LRPAP1 – Uncharacterized protein in Gallus gallus

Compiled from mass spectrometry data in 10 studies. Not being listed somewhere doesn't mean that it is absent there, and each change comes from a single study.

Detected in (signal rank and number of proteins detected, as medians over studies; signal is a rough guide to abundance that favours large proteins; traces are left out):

* DT40 cells | #870 of 5100 (2 studies, 470 to 1300)
* chondrogenic micromass culture | #950 of 5900 (1 study)
* liver | #710 of 3300 (2 studies, 370 to 1100)
* embryonic fibroblasts | #620 of 2300 (1 study)
* skeletal muscle | #450 of 1000 (1 study)
* brain | #1100 of 6300 (1 study)
* bursa of Fabricius (Gallus gallus with Reticuloendotheliosis virus) | #1500 of 5600 (1 study)
* midbrain | #1600 of 5800 (1 study)

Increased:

* day 15 vs day 1 of chondrogenic culture [chondrogenic micromass cultures from chicken embryonic limb bud chondroprogenitor cells]: 2× (n=3)

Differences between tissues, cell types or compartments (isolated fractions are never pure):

* migrasomes (collagen) vs cell body [Gallus gallus embryo cells]: 3.7× higher (n=3)
* migrasomes (trypsin) vs cell body [Gallus gallus embryo cells]: 3.5× higher (n=2)